**Entamoeba histolytica Profilin-1 (EHI_176140)**

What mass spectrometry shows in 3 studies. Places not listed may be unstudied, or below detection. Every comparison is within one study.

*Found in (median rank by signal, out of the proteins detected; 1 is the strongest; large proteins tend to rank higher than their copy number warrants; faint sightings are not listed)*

- cultured cells | #15 of 1800 (1 study)
- 3D intestinal model (Homo sapiens with Entamoeba histolytica) | #40 of 1200 (1 study)

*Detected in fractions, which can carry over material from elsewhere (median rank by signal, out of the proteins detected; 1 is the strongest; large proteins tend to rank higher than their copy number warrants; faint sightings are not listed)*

- cultured cells, nucleus | #14 of 730 (1 study)